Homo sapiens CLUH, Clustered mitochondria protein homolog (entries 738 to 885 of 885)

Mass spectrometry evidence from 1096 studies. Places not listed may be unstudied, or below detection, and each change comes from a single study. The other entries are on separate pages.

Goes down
- MRPS31 knockout vs wild type, in human HEK293 cells: 3.9-fold (n=4)
- MFN2 knockout vs wild type, in human HEK293 cells: 1.5-fold (n=5)
- chronic heat stress 39 °C for 1 day vs 37 °C, wild type, in human HEK293T cells: 1.9-fold (n=3)
- chronic heat stress 39 °C for 4 days vs 37 °C, wild type, in human HEK293T cells: 1.6-fold (n=3)
- chronic heat stress 39 °C for 1 day vs 37 °C, Hsp90α knockout, in human HEK293T cells: 1.7-fold (n=3)
- chronic heat stress 39 °C for 4 days vs 37 °C, Hsp90α knockout, in human HEK293T cells: 2.4-fold (n=3); this study has 2 more such comparisons
- NDUFB10 knockout vs wild type, in human HEK293T cells: 1.7-fold (n=3)
- 14 days on 3D PDMS scaffolds vs day 0, in CD34-positive hematopoietic stem cells from mobilized peripheral blood of healthy donors, expanded in vitro: 1.5-fold (n=4)
- day 11 vs day 7 of culture, in human hematopoietic stem cells cultured ex vivo: 3.5-fold (n=4)
- high-dose deoxynivalenol vs DMSO vehicle, in differentiated human HepaRG hepatocyte-like cells: 1.6-fold (n=4)
- HNF4A DNA-binding domain deletion vs wild type, at day 9, in hepatic progenitor cells (day 9 of differentiation) derived from human embryonic stem cells: 2.6-fold (n=4)
- HNF4A DNA-binding domain deletion vs wild type, at day 16, in immature hepatocytes (day 16 of differentiation) derived from human embryonic stem cells: 2.1-fold (n=4)
- MVA infection (18 h) vs mock-infected, in human HFFF-TERT telomerase-immortalised foreskin fibroblasts: 1.4-fold (n=2)
- MVA infection with cytosine arabinoside (18 h) vs mock-infected, in human HFFF-TERT telomerase-immortalised foreskin fibroblasts: 1.4-fold (n=2)
- sodium butyrate (0.5 mM, 5 days) vs undifferentiated, in human HL-60 clone 15 cells: 1.8-fold (n=4)
- sodium butyrate plus IL-5 (5 days) vs undifferentiated, in human HL-60 clone 15 cells: 1.7-fold (n=4)
- Torin2 (24 h) vs DMSO, in human HMC3 microglial cells: 1.6-fold (n=3)
- miR-940 overexpression vs control pre-miR transfection, in human HT-1080 fibrosarcoma cells: 2.4-fold (n=4)
- PHD2 and GSTP1 double knockout vs control, in human HT29 colorectal cancer cells: 2-fold (n=3)
- ionizing radiation-induced senescence vs proliferating cells, in human hTERT RPE-1 retinal pigment epithelial cells: 1.9-fold (n=4)
- day 7 vs day 0 of differentiation, in human imBMEP-A immortalized bone marrow erythroid progenitor cells: 13-fold (n=8)
- serum starvation (0.01% FBS, 1 day) vs complete medium, in proliferative early-passage human IMR90 lung fibroblasts: 1.7-fold (n=3)
- induced hepatocytes vs iPSCs, both control, in induced hepatocytes differentiated from human iPSCs in culture vs human induced pluripotent stem cells: 2-fold (n=5)
- Ngn2-induced neurons (18 days) vs hiPSCs, in human hiPSC-derived Ngn2-induced neurons vs human hiPSCs: 2.3-fold (n=2)
- differentiation time point 10 vs time point 1, in human iPSC-derived NGN2-induced glutamatergic neurons: 2.3-fold (n=2)
- day 1 vs day 0 of neuronal differentiation, in H9 human embryonic stem cells differentiating into induced neurons by NGN2 induction: 1.3-fold (n=2)
- day 2 vs day 0 of neuronal differentiation, in H9 human embryonic stem cells differentiating into induced neurons by NGN2 induction: 1.9-fold (n=2)
- day 4 vs day 0 of neuronal differentiation, in H9 human embryonic stem cells differentiating into induced neurons by NGN2 induction: 2.6-fold (n=2)
- day 6 vs day 0 of neuronal differentiation, in H9 human embryonic stem cells differentiating into induced neurons by NGN2 induction: 3.4-fold (n=2); this study has 3 more such comparisons
- 9 days of differentiation vs undifferentiated iPSCs, in human iPSC-derived NGN2-induced glial-free excitatory neurons (igNeurons) differentiated from iPSCs: 2.9-fold (n=3)
- day 40 neurons vs undifferentiated iPSCs, in human iPSC-derived NGN2-induced glial-free excitatory neurons (igNeurons) differentiated from iPSCs: 2.9-fold (n=3)
- day 7 of neuronal induction vs undifferentiated iPSCs, in human iPSC-derived cells carrying doxycycline-inducible NGN2, cultured feeder-free: 2.8-fold (n=3)
- day 14 of neuronal induction vs undifferentiated iPSCs, in human iPSC-derived cells carrying doxycycline-inducible NGN2, cultured feeder-free: 2.7-fold (n=3)
- day 17 of differentiation vs day 0, in human induced pluripotent stem cells differentiated into keratinocytes in culture: 2-fold (n=5)
- day 3 of neuronal differentiation vs undifferentiated iPSCs, in human KOLF2.1J iPSCs differentiated into neurons in culture: 2.8-fold (n=5)
- day 7 of neuronal differentiation vs undifferentiated iPSCs, in human KOLF2.1J iPSCs differentiated into neurons in culture: 6.3-fold (n=5)
- day 10 of neuronal differentiation vs undifferentiated iPSCs, in human KOLF2.1J iPSCs differentiated into neurons in culture: 4.4-fold (n=5)
- day 14 of neuronal differentiation vs undifferentiated iPSCs, in human KOLF2.1J iPSCs differentiated into neurons in culture: 3.8-fold (n=5); this study has 2 more such comparisons
- day 1 vs day 0 of doxycycline-induced NGN3 differentiation, in human NGN3-inducible iPSC-derived neurons (NGN3m line) differentiated in culture: 1.6-fold (n=3)
- day 3 vs day 0 of doxycycline-induced NGN3 differentiation, in human NGN3-inducible iPSC-derived neurons (NGN3m line) differentiated in culture: 2-fold (n=3)
- day 5 vs day 0 of doxycycline-induced NGN3 differentiation, in human NGN3-inducible iPSC-derived neurons (NGN3m line) differentiated in culture: 2.3-fold (n=3)
- day 4 of differentiation vs day 0 iPSCs, in human Ff-I01 iPSCs differentiated into hepatocyte-like cells in 2D culture: 1.5-fold (n=2)
- day 7 of differentiation vs day 0 iPSCs, in human Ff-I01 iPSCs differentiated into hepatocyte-like cells in 2D culture: 3.2-fold (n=3)
- day 9 of differentiation vs day 0 iPSCs, in human Ff-I01 iPSCs differentiated into hepatocyte-like cells in 2D culture: 2.2-fold (n=3)
- day 11 of differentiation vs day 0 iPSCs, in human Ff-I01 iPSCs differentiated into hepatocyte-like cells in 2D culture: 2-fold (n=3); this study has 2 more such comparisons
- apical-out suspension culture vs Matrigel culture, both in differentiation medium for 6 days, in human jejunal enteroids derived from adult stem cells: 2-fold (n=4)
- PMA vs untreated, in SNORD127-inactivated cells, in human K562 cells with SNORD127 gene inactivated: 2-fold (n=3)
- PMA vs untreated, in SNORD98-inactivated cells, in human K562 cells with SNORD98 gene inactivated: 2-fold (n=4)
- PMA vs untreated, in SNORD91A-inactivated cells, in human K562 cells with SNORD91A gene inactivated: 2.1-fold (n=4)
- differentiation day 1 (24 h) vs proliferating myoblasts (day -1), in immortalized human KM155C25 skeletal muscle satellite cells: 1.3-fold (n=3)
- compound T (48 h) vs DMSO, in human LNCaP cells: 1.7-fold (n=3)
- day 15 of differentiation vs day 0, wild type, in human LUHMES cells differentiated towards neurons in culture: 6.2-fold (n=3)
- TGF-β1 (10 days) vs untreated, in human MCF10A cells: 1.7-fold (n=2)
- STARD7 shRNA knockdown vs control shRNA, in human MCF7 breast cancer cells: 1.6-fold (n=3)
- long-term estrogen-deprived (LTED) vs parental, both serum-starved and unstimulated, in human MCF7 breast cancer cells: 1.7-fold (n=3)
- long-term estrogen-deprived (LTED) cells in their own estrogen-free medium vs parental cells in normal medium, in human MCF7 breast cancer cells: 2.2-fold (n=3)
- long-term estrogen deprivation vs parental regular medium, in human MCF7 breast cancer cells: 2.1-fold (n=3)
- palbociclib (7 days) vs DMSO, in serum-containing medium, in human MDA-MB-231 breast cancer cells: 1.8-fold (n=2)
- palbociclib (7 days) vs DMSO, serum-free medium for the last 24 h, in human MDA-MB-231 breast cancer cells: 1.4-fold (n=3)
- palbociclib (7 days) vs DMSO, in serum-free culture medium of human MDA-MB-231 breast cancer cells: 1.4-fold (n=3)
- doxycycline-induced EWSR1-FLI1 knockdown vs untreated, in human MHH-ES-1 Ewing sarcoma cells with doxycycline-inducible EWSR1-FLI1 shRNA: 2.1-fold (n=3)
- E14 (1 µM, 18 h) vs DMSO, in human MM.1S multiple myeloma cells: 1.6-fold (n=4)
- 100 nM crenolanib vs DMSO control, in human MOLM-14 acute myeloid leukemia cells: 1.7-fold (n=3)
- crenolanib plus HPI-1 combination vs DMSO control, in human MOLM-14 acute myeloid leukemia cells: 1.7-fold (n=3)
- 100 nM crenolanib vs DMSO control, in extracellular vesicles secreted by human MOLM-14 acute myeloid leukemia cells: 1.4-fold (n=3)
- 10 nM crenolanib plus 50 nM HPI-1 vs DMSO control, in extracellular vesicles secreted by human MOLM-14 acute myeloid leukemia cells: 1.4-fold (n=3)
- ALKAL2 with lorlatinib vs ALKAL2 alone, 24 h, in human NB1 neuroblastoma cells: 1.3-fold (n=2)
- day 21 neural stem cells vs day 0 iPSCs, in 3D neural stem cell spheroids derived from human SBAD2 iPSCs by neural induction vs human SBAD2 induced pluripotent stem cells: 1.9-fold (n=5)
- BCL2 inhibitor (72 h) vs DMSO, in human high-grade serous ovarian cancer cells: 1.9-fold (n=3)
- MEK inhibitor (72 h) vs DMSO, in human high-grade serous ovarian cancer cells: 1.8-fold (n=3)
- 500 nM brequinar (7 days) vs DMSO, in human PaTu-8902 pancreatic cancer cells: 1.9-fold (n=3)
- 5 uM brequinar (7 days) vs DMSO, in human PaTu-8902 pancreatic cancer cells: 2-fold (n=3)
- PC3 prostate cancer cells vs benign RWPE-1 cells, both in MEM, in human PC3 prostate cancer cells vs human RWPE-1 benign prostate epithelial cells: 1.5-fold (n=3)
- β-boswellic acid (50 µM, 48 h) vs untreated, in human PC-3 prostate cancer cells: 1.6-fold (n=3)
- doxycycline-induced EWSR1-FLI1 knockdown vs untreated, in human RD-ES Ewing sarcoma cells with doxycycline-inducible EWSR1-FLI1 shRNA: 2-fold (n=3)
- day 3 vs day 0 of neuronal induction, 2D culture, in human ReNcell neural stem cells differentiated into neurons: 2.6-fold (n=2)
- day 8 vs day 0 of neuronal induction, 2D culture, in human ReNcell neural stem cells differentiated into neurons: 2.9-fold (n=2)
- day 18 vs day 0 of neuronal induction, 2D culture, in human ReNcell neural stem cells differentiated into neurons: 2-fold (n=2)
- day 3 vs day 0 of neuronal induction, 3D culture, in human ReNcell neural stem cells differentiated into neurons: 1.7-fold (n=2); this study has 2 more such comparisons
- palbociclib 6 days vs 2 days, in human RPE1 cells arrested in G1 with palbociclib: 1.4-fold (n=3)
- CTCF degradation by IAA (48 h) vs untreated, in human SEM B-cell acute lymphoblastic leukemia cells carrying an auxin-inducible degron on CTCF: 1.6-fold (n=3)
- 10 µM TBBPA vs DMSO (8 days), in in vitro differentiated human SGBS adipocytes: 2.3-fold (n=4)
- differentiated vs undifferentiated, wild type, in human SH-SY5Y neuroblastoma cells: 1.7-fold (n=3)
- retinoic acid in 10% FBS for 6 days vs undifferentiated, in human SH-SY5Y neuroblastoma cells: 1.8-fold (n=3)
- retinoic acid then retinoic acid plus TPA in 10% FBS for 6 days vs undifferentiated, in human SH-SY5Y neuroblastoma cells: 2.1-fold (n=3)
- retinoic acid in 3% FBS for 6 days vs undifferentiated, in human SH-SY5Y neuroblastoma cells: 1.7-fold (n=3)
- retinoic acid then retinoic acid plus TPA in 3% FBS for 6 days vs undifferentiated, in human SH-SY5Y neuroblastoma cells: 1.9-fold (n=3)
- differentiation for 10 days vs undifferentiated, wild type, in human SH-SY5Y neuroblastoma cells: 1.9-fold (n=3)
- doxycycline-induced EWSR1-FLI1 knockdown vs untreated, in human SK-ES-1 Ewing sarcoma cells with doxycycline-inducible EWSR1-FLI1 shRNA: 1.7-fold (n=3)
- 3D culture vs 2D culture, in human SK-HEP-1 hepatocellular carcinoma cells: 1.5-fold (n=4)
- 8 days vs 0 min of differentiation, in human pluripotent stem cells differentiating into cerebral organoids: 1.4-fold (n=4)
- FB23-2 (8 µM, 24 h) vs DMSO, in patient-derived SU-DIPGXIII diffuse midline glioma cells: 3.2-fold (n=3)
- oxaliplatin vs untreated, both with OGT knockdown, in human SW620 colorectal cancer cells: 6.8-fold (n=3)
- prostratin vs untreated, in human U1 promonocytic cells latently infected with HIV-1: 1.4-fold (n=3)
- DON vs untreated, in human U1 promonocytic cells latently infected with HIV-1: 1.4-fold (n=3)
- DON plus prostratin vs untreated, in human U1 promonocytic cells latently infected with HIV-1: 1.4-fold (n=3)
- temozolomide for 6 days vs untreated, in human U251 glioblastoma cells under continuous temozolomide treatment: 1.6-fold (n=5)
- H2O2 (60 min) vs untreated, in chromatin fraction of human U2OS cells: 1.5-fold (n=4)
- prostratin vs untreated, in human U937 promonocytic cells: 1.4-fold (n=3)
- DON vs untreated, in human U937 promonocytic cells: 1.3-fold (n=3)
- DON plus prostratin vs untreated, in human U937 promonocytic cells: 1.4-fold (n=3)

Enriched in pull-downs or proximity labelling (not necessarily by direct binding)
- BirA-ADAR1 p150 vs BirA-GFP, untreated, in BioID proximity-labeling pull-downs from human Flp-In T-REx 293 cells: quantified only in p150 untreated (n=3)
- BirA-ADAR1 p150 vs BirA-GFP, both interferon alpha 2a treated, in BioID proximity-labeling pull-downs from human Flp-In T-REx 293 cells: quantified only in p150 IFN (n=3)
- BirA-ADAR1 p150 vs BirA-GFP, both poly(I:C) treated, in BioID proximity-labeling pull-downs from human Flp-In T-REx 293 cells: 3.2-fold (n=3)
- BirA-ADAR1 p150 EAA mutant vs BirA-GFP, both interferon alpha 2a treated, in BioID proximity-labeling pull-downs from human Flp-In T-REx 293 cells: quantified only in p150 EAA IFN (n=3)
- 3xHA-CLUH IP vs mock IP, in anti-HA immunoprecipitates from human HCT116 cells: quantified only in 3xHA-CLUH IP (n=3)
- BioID2-CLUH vs GFP-BioID2, in streptavidin pull-downs of biotinylated proteins from human HCT116 cells: 1600-fold (n=3)
- wild-type TTP-APEX2 pull-down vs GFP-APEX2 pull-down, in streptavidin pull-downs of APEX2-labelled proteins from human HEK293 cells expressing APEX2-fused constructs: 2-fold (n=3)
- CPOX-HA pull-down vs mock, in anti-HA pull-downs from human HEK293 cells: quantified only in CPOX-HA (n=4)
- BirA*-PHF21A pull-down vs BirA*-NLS, in streptavidin pull-downs from human HEK293T cells transiently expressing BirA* fusion proteins: 3.6-fold (n=3)
- APEX2-SEC12 vs APEX2 alone, in TECPR2 mutant cells, in human 293T cells expressing APEX2 alone or APEX2-tagged ER exit site components: quantified only in MUT SEC12 (n=4)
- APEX2-SEC13 vs APEX2 alone, in TECPR2 mutant cells, in human 293T cells expressing APEX2 alone or APEX2-tagged ER exit site components: quantified only in MUT SEC13 (n=4)
- wild-type TTP-APEX2 pull-down vs GFP-APEX2 control, in streptavidin pull-downs of APEX2-labelled proteins from doxycycline-induced human HEK293T cells expressing APEX2 fusion constructs: 2.6-fold (n=3)
- BBS6-GFP pull-down vs GFP alone, in anti-GFP pull-downs from human HEK293T cells transfected with GFP constructs: quantified only in BBS6 bait (n=4)
- anti-GATA4 pull-down from wild-type vs GATA4-knockout cells, in anti-GATA4 pull-downs from nuclear extracts of human iPSC-derived cardiac progenitors: 26-fold (n=3)
- probe 5e (2 µM, 1 h) vs DMSO, in probe-labelled proteins enriched by NeutrAvidin pull-down from human Jurkat cells: 3.1-fold (n=3)
- 1 µM XO44 probe vs no probe (DMSO only), in XO44 probe pull-downs from human MV4-11 cells: 4.2-fold (n=2)
- APEX2-CCNF biotinylation with biotin-phenol vs without biotin-phenol, in streptavidin pull-downs from human SH-SY5Y cells stably expressing myc-APEX2-CCNF: 4.7-fold (n=3)
- OP-1 probe (10 µM) vs null probe (20 µM), in biotin-azide Neutravidin pull-downs of photo-crosslinked probe-labelled proteins from human SJSA-1 cells: quantified only in OP-1 probe (n=4)

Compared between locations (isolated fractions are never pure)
- embryonal carcinoma cells vs foreskin fibroblasts, in Homo sapiens: 2.2-fold higher (n=3)
- primary adipocytes vs stromal vascular fraction, in Homo sapiens: 3.1-fold higher (n=7)
- immune-enriched vs tumor-enriched cellular neighborhood, in archival FFPE triple-negative breast cancer tissue, laser-microdissected cellular neighborhoods: 1.8-fold lower (n=4)
- isolated cerebral vessels vs bulk cortical tissue, in cortical brain tissue of healthy adult humans: 3.2-fold lower (n=4)
- nucleus vs cytoplasm in mock-infected cells, in Homo sapiens cultured cells: 21-fold lower (n=4)
- supermeres vs extracellular vesicle pellet, 2D culture, in conditioned medium of human DiFi colorectal cancer cells: 14-fold lower (n=3)
- exomeres vs extracellular vesicle pellet, 3D culture, in conditioned medium of human DiFi colorectal cancer cells: 6.5-fold lower (n=3)
- supermeres vs extracellular vesicle pellet, 3D culture, in conditioned medium of human DiFi colorectal cancer cells: quantified only in EV pellet 3D (n=3)
- fibroblasts vs iPSCs, in Homo sapiens: 2-fold lower (n=3)
- foreskin fibroblasts vs H9 embryonic stem cells, in Homo sapiens: 1.3-fold lower (n=3)
- nuclear fraction vs cytoplasmic fraction, in Homo sapiens HEK293F cells: 2.9-fold lower (n=4)
- microsomes vs cell lysate, in human HEK293T cells expressing cleavable epitope-tagged REEP5: 1.4-fold lower (n=3)
- microsomes vs cell lysate, in human HEK293T cells expressing cleavable epitope-tagged SEC61b: 1.4-fold lower (n=3)
- hepatic stellate cells vs hepatocytes, in Homo sapiens: 4.6-fold lower (n=3)
- MoVes vs small EVs, in extracellular vesicles from human MDA-MB-231 breast cancer cells: 1.6-fold lower (n=3)
- nucleus vs whole cell input, in human neural stem cells: 2.6-fold lower (n=4)
- nucleus vs cytosol, in human neural stem cells: 3.3-fold lower (n=4)
- skull vs pelvis, in Homo sapiens: 1.8-fold lower (n=15)
- skull vs vertebra, in Homo sapiens: 1.7-fold lower (n=15)
- small extracellular vesicles vs cell lysate, in human SW480 colorectal cancer cells: quantified only in SW480 lysate (n=3)

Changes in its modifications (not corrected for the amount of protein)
- S648 phosphorylation (O75153): 10% serum (10 min) vs untreated, in human DLD-1 cells: 14-fold lower (n=4)
- S664 phosphorylation (O75153): orthochromatic stage vs polychromatophilic stage, in FACS-sorted erythroid cells from in vitro differentiation of human CD34+ hematopoietic stem and progenitor cells: 2.5-fold lower (n=4)
- S664 phosphorylation (O75153): MRTX1257 (72 h) vs DMSO, in human NCI-H358 lung cancer cells: 1.4-fold lower (n=4)
- S664 phosphorylation (O75153): monkeypox virus infection (24 h) vs mock, in human foreskin fibroblast HFF-1 cells: 1.5-fold higher (n=5)
- S664 phosphorylation (O75153): cisplatin for 24 h vs untreated, V5-CT45 cells, in human OVCAR5 ovarian cancer cells: 1.8-fold higher (n=4)
- S664 phosphorylation (O75153): okadaic acid vs untreated, in human retinal pigment epithelial cells: 1.9-fold lower (n=3)
- S664 phosphorylation (O75153): 2 µM rosiglitazone vs solvent control, in differentiated human SGBS adipocytes at day 12: quantified only in rosiglitazone (n=4)
- S664 phosphorylation (O75153): MRTX1257 (72 h) vs DMSO, in human SW837 colorectal cancer cells: 1.6-fold lower (n=4)
- S664 phosphorylation (O75153): 10 µM L41 (72 h) vs untreated, in human U251 glioblastoma cells: 1.8-fold lower (n=4)